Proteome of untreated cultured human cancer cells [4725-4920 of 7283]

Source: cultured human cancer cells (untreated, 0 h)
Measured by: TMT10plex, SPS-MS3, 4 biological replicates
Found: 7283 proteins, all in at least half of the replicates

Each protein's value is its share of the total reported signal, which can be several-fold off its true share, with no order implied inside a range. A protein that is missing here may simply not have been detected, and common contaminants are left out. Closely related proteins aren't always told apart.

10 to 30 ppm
Short/branched chain specific acyl-CoA dehydrogenase, mitochondrial (ACADSB) [P45954]; Acylphosphatase-1 (ACYP1) [P07311]; Disintegrin and metalloproteinase domain-containing protein 15 (ADAM15) [Q13444]; Disintegrin and metalloproteinase domain-containing protein 17 (ADAM17) [P78536]; Beta-adducin (ADD2) [P35612]; Arf-GAP with GTPase, ANK repeat and PH domain-containing protein 1 (AGAP1) [E7EUN2]; Akirin-2 (AKIRIN2) [Q53H80]; Cytosolic 10-formyltetrahydrofolate dehydrogenase (ALDH1L1) [O75891]; Probable RNA/DNA demethylase ALKBH6 (ALKBH6) [Q3KRA9]; Alpha-ketoglutarate-dependent dioxygenase alkB homolog 7, mitochondrial (ALKBH7) [Q9BT30]; Anaphase-promoting complex subunit 10 (ANAPC10) [Q9UM13]; Rho GTPase-activating protein 11A (ARHGAP11A) [Q6P4F7]; Rho guanine nucleotide exchange factor 17 (ARHGEF17) [Q96PE2]; ADP-ribosylation factor-like protein 1 (ARL1) [P40616]; ADP-ribosylation factor-like protein 6 (ARL6) [Q9H0F7]; Actin-related protein 2/3 complex subunit 5-like protein (ARPC5L) [Q9BPX5]; Beta-arrestin-1 (ARRB1) [P49407]; Arylsulfatase K (ARSK) [Q6UWY0].
Cyclic AMP-dependent transcription factor ATF-2 (ATF2) [P15336]; Cyclic AMP-dependent transcription factor ATF-6 alpha (ATF6) [P18850]; V-type proton ATPase 116 kDa subunit a 2 (ATP6V0A2) [Q9Y487]; Beta-1,4-galactosyltransferase 3 (B4GALT3) [O60512]; Beta-1,4-glucuronyltransferase 1 (B4GAT1) [O43505]; B-cell lymphoma/leukemia 10 (BCL10) [O95999]; Baculoviral IAP repeat-containing protein 2 (BIRC2) [Q13490]; UPF0711 protein C18orf21 (C18orf21) [Q32NC0]; Complement component 1 Q subcomponent-binding protein, mitochondrial (C1QBP) [Q07021]; UPF0488 protein C8orf33 (C8orf33) [Q9H7E9]; Calcium/calmodulin-dependent protein kinase type II subunit delta (CAMK2D) [Q13557]; Calpain-15 (CAPN15) [O75808]; Caspase-6 (CASP6) [P55212]; Caspase-9 (CASP9) [P55211]; Coiled-coil domain-containing protein 134 (CCDC134) [Q9H6E4]; Coiled-coil domain-containing protein 167 (CCDC167) [Q9P0B6]; Coiled-coil domain-containing protein 77 (CCDC77) [Q9BR77]; Leukocyte surface antigen CD47 (CD47) [Q08722].
Pre-mRNA-processing factor 17 (CDC40) [O60508]; Cadherin-2 (CDH2) [P19022]; Cyclin-dependent kinase 4 inhibitor C (CDKN2C) [P42773]; Cerebellar degeneration-related protein 2 (CDR2) [Q01850]; Phosphatidate cytidylyltransferase 2 (CDS2) [O95674]; Major centromere autoantigen B (CENPB) [P07199]; Cilia- and flagella-associated protein 20 (CFAP20) [Q9Y6A4]; Chromodomain-helicase-DNA-binding protein 6 (CHD6) [Q8TD26]; CCR4-NOT transcription complex subunit 8 (CNOT8) [Q9UFF9]; Quinone oxidoreductase-like protein 1 (CRYZL1) [O95825]; CTP synthase 2 (CTPS2) [Q9NRF8]; Lysosomal protective protein (CTSA) [P10619]; Spliceosome-associated protein CWC27 homolog (CWC27) [Q6UX04]; DDB1- and CUL4-associated factor 16 (DCAF16) [Q9NXF7]; Dynactin subunit 5 (DCTN5) [Q9BTE1]; Sphingolipid delta(4)-desaturase DES1 (DEGS1) [O15121]; Diacylglycerol kinase zeta (DGKZ) [Q13574]; Dihydroorotate dehydrogenase (quinone), mitochondrial (DHODH) [Q02127].
Dehydrogenase/reductase SDR family member 11 (DHRS11) [Q6UWP2]; Dehydrogenase/reductase SDR family member 7 (DHRS7) [Q9Y394]; Dipeptidyl peptidase 8 (DPP8) [Q6V1X1]; tRNA-uridine aminocarboxypropyltransferase 1 (DTWD1) [Q8N5C7]; Dynein light chain roadblock-type 1 (DYNLRB1/DYNLRB2) [Q9NP97]; Eukaryotic translation initiation factor 6 (EIF6) [P56537]; Receptor tyrosine-protein kinase erbB-2 (ERBB2) [P04626]; DNA excision repair protein ERCC-5 (ERCC5) [P28715]; Exosome complex component RRP43 (EXOSC8) [Q96B26]; Protein FAM3C (FAM3C) [Q92520]; Leucine repeat adapter protein 25 (FAM89B) [Q8N5H3]; Probable fibrosin-1 (FBRS) [Q9HAH7]; FYVE, RhoGEF and PH domain-containing protein 1 (FGD1) [P98174]; Protein FRA10AC1 (FRA10AC1) [Q70Z53]; Fibronectin type III and SPRY domain-containing protein 1 (FSD1) [Q9BTV5]; GRB2-associated-binding protein 1 (GAB1) [Q13480]; Gamma-aminobutyric acid receptor-associated protein-like 2 (GABARAPL2) [P60520]; Zinc finger protein GLI2 (GLI2) [P10070].
Guanine nucleotide-binding protein subunit beta-like protein 1 (GNB1L) [Q9BYB4]; EKC/KEOPS complex subunit GON7 (GON7) [Q9BXV9]; RAB6-interacting golgin (GORAB) [Q5T7V8]; Glycogenin-2 (GYG2) [O15488]; E3 ubiquitin-protein ligase HACE1 (HACE1) [Q8IYU2]; Protein HIRA (HIRA) [P54198]; Homeobox protein Hox-C8 (HOXC8/HOXB8) [P31273]; GTPase HRas (HRAS) [P01112]; Very-long-chain 3-oxoacyl-CoA reductase (HSD17B12) [Q53GQ0]; Serine protease HTRA2, mitochondrial (HTRA2) [O43464]; Inhibitor of Bruton tyrosine kinase (IBTK) [Q9P2D0]; DNA-binding protein inhibitor ID-4 (ID4) [P47928]; Intraflagellar transport protein 140 homolog (IFT140) [Q96RY7]; Insulin-like growth factor-binding protein 2 (IGFBP2) [P18065]; Inositol-tetrakisphosphate 1-kinase (ITPK1) [Q13572]; 2-oxoglutarate and iron-dependent oxygenase JMJD4 (JMJD4) [Q9H9V9]; Transcription factor JunD (JUND) [P17535]; KAT8 regulatory NSL complex subunit 3 (KANSL3) [Q9P2N6].
Histone acetyltransferase KAT5 (KAT5) [Q92993]; Lysine-specific histone demethylase 2 (KDM1B) [Q8NB78]; Dyslexia-associated protein KIAA0319-like protein (KIAA0319L) [Q8IZA0]; Serine/threonine-protein kinase LATS1 (LATS1) [O95835]; Vesicular integral-membrane protein VIP36 (LMAN2) [Q12907]; Complex III assembly factor LYRM7 (LYRM7) [Q5U5X0]; Transcription factor MafG (MAFG) [O15525]; Mediator of RNA polymerase II transcription subunit 10 (MED10) [Q9BTT4]; Mediator of RNA polymerase II transcription subunit 13-like (MED13L) [Q71F56]; Mediator of RNA polymerase II transcription subunit 25 (MED25) [Q71SY5]; Maternal embryonic leucine zipper kinase (MELK) [Q14680]; RNA-binding E3 ubiquitin-protein ligase MEX3C (MEX3C) [Q5U5Q3]; E3 ubiquitin-protein ligase makorin-1 (MKRN1) [Q9UHC7]; ER membrane protein complex subunit 5 (MMGT1) [Q8N4V1]; Multimerin-1 (MMRN1) [Q13201]; Protein MON2 homolog (MON2) [Q7Z3U7]; MRN complex-interacting protein (MRNIP) [Q6NTE8]; Large ribosomal subunit protein mL63 (MRPL57) [Q9BQC6].
Small ribosomal subunit protein mS33 (MRPS33) [Q9Y291]; Peptide chain release factor 1-like, mitochondrial (MTRF1L) [Q9UGC7]; Protein MTSS 2 (MTSS2) [Q765P7]; Unconventional myosin-Ie (MYO1E) [Q12965]; Nucleoporin NDC1 (NDC1) [Q9BTX1]; Necdin (NDN) [Q99608]; Negative elongation factor C/D (NELFCD) [Q8IXH7]; Neurofibromin (NF1) [P21359]; Nuclear factor of activated T-cells, cytoplasmic 4 (NFATC4) [Q14934]; Non-homologous end-joining factor 1 (NHEJ1) [Q9H9Q4]; Notchless protein homolog 1 (NLE1) [Q9NVX2]; N-myc-interactor (NMI) [Q13287]; Neurogenic locus notch homolog protein 1 (NOTCH1) [P46531]; 5'-nucleotidase domain-containing protein 1 (NT5DC1) [Q5TFE4]; 5'-nucleotidase domain-containing protein 3 (NT5DC3) [Q86UY8]; Oxidoreductase-like domain-containing protein 1 (OXLD1) [Q5BKU9]; Poly(A) polymerase gamma (PAPOLG) [Q9BWT3]; Polycomb group RING finger protein 2 (PCGF2) [P35227].
Polycomb group RING finger protein 6 (PCGF6) [Q9BYE7]; Programmed cell death protein 7 (PDCD7) [Q8N8D1]; Phosphorylase b kinase regulatory subunit beta (PHKB) [Q93100]; Phosphatidylinositol 5-phosphate 4-kinase type-2 beta (PIP4K2B) [P78356]; Polyamine-modulated factor 1 (PMF1) [Q6P1K2]; DNA polymerase subunit gamma-1 (POLG) [P54098]; DNA polymerase subunit gamma-2 (POLG2) [Q9UHN1]; DNA-directed RNA polymerase III subunit RPC7-like (POLR3GL) [Q9BT43]; POU domain, class 3, transcription factor 2 (POU3F2) [P20265]; RelA-associated inhibitor (PPP1R13L) [Q8WUF5]; Serine/threonine-protein kinase D2 (PRKD2) [Q9BZL6]; Prostamide/prostaglandin F synthase (PRXL2B) [Q8TBF2]; Proteasome assembly chaperone 1 (PSMG1) [O95456]; N-acetyltaurine hydrolase (PTER) [Q96BW5]; PWWP domain-containing DNA repair factor 3A (PWWP3A) [Q2TAK8]; Rab-like protein 2B (RABL2B/RABL2A) [Q9UNT1]; Cell cycle checkpoint control protein RAD9A (RAD9A) [Q99638]; RNA guanine-N7 methyltransferase activating subunit (RAMAC) [Q9BTL3].
Reticulocalbin-3 (RCN3) [Q96D15]; Ribosomal protein uL24-like (RPL26L1) [Q9UNX3]; Ribosomal protein S6 kinase beta-2 (RPS6KB2) [Q9UBS0]; Ras-related protein R-Ras2 (RRAS2) [P62070]; RWD domain-containing protein 1 (RWDD1) [Q9H446]; Secretory carrier-associated membrane protein 1 (SCAMP1) [O15126]; Selenocysteine lyase (SCLY) [Q96I15]; Polycomb protein SCMH1 (SCMH1) [Q96GD3]; Selenide, water dikinase 2 (SEPHS2) [Q99611]; Small glutamine-rich tetratricopeptide repeat-containing protein beta (SGTB) [Q96EQ0]; SH2B adapter protein 1 (SH2B1) [Q9NRF2]; SHC SH2 domain-binding protein 1 (SHCBP1) [Q8NEM2]; SID1 transmembrane family member 2 (SIDT2) [Q8NBJ9]; Homeobox protein SIX4 (SIX4) [Q9UIU6]; Neutral amino acid transporter A (SLC1A4) [P43007]; Survival motor neuron protein (SMN1) [Q16637]; Proto-oncogene tyrosine-protein kinase Src (SRC) [P12931]; SS18-like protein 2 (SS18L2) [Q9UHA2].
Serine/threonine-protein kinase 25 (STK25) [O00506]; Pre-mRNA-splicing factor SYF2 (SYF2) [O95926]; Nesprin-1 (SYNE1) [Q8NF91]; TGF-beta-activated kinase 1 and MAP3K7-binding protein 2 (TAB2) [Q9NYJ8]; Transcription initiation factor TFIID subunit 5 (TAF5) [Q15542]; Antigen peptide transporter 2 (TAP2) [Q03519]; TRPM8 channel-associated factor 1 (TCAF1) [Q9Y4C2]; TCF3 fusion partner (TFPT) [P0C1Z6]; THAP domain-containing protein 11 (THAP11) [Q96EK4]; T-cell leukemia homeobox protein 3 (TLX3) [O43711]; Transmembrane protein 131 (TMEM131) [Q92545]; Transmembrane protein 43 (TMEM43) [Q9BTV4]; Thymosin beta-10 (TMSB10) [P63313]; Protein O-mannosyl-transferase TMTC3 (TMTC3) [Q6ZXV5]; Thiopurine S-methyltransferase (TPMT) [P51580]; Transcriptional-regulating factor 1 (TRERF1) [Q96PN7]; TP53-regulated inhibitor of apoptosis 1 (TRIAP1) [O43715]; E3 ubiquitin-protein ligase TRIM65 (TRIM65) [Q6PJ69].
tRNA-splicing endonuclease subunit Sen54 (TSEN54) [Q7Z6J9]; Tumor suppressor candidate 2 (TUSC2) [O75896]; Ubiquitin-conjugating enzyme E2 H (UBE2H) [P62256]; Ubiquitin/ISG15-conjugating enzyme E2 L6 (UBE2L6) [O14933]; Vezatin (VEZT) [Q9HBM0]; Vitamin K epoxide reductase complex subunit 1-like protein 1 (VKORC1L1) [Q8N0U8]; Very low-density lipoprotein receptor (VLDLR) [P98155]; WW domain-binding protein 4 (WBP4) [O75554]; WD repeat-containing protein 13 (WDR13) [Q9H1Z4]; Wee1-like protein kinase (WEE1) [P30291]; Zinc finger and BTB domain-containing protein 7B (ZBTB7B) [O15156]; Zinc finger C4H2 domain-containing protein (ZC4H2) [Q9NQZ6]; Zinc finger protein-like 1 (ZFPL1) [O95159]; Zinc finger protein 354A (ZNF354A) [O60765]; Zinc finger protein 667 (ZNF667) [Q5HYK9]; Zinc finger HIT domain-containing protein 2 (ZNHIT2) [Q9UHR6].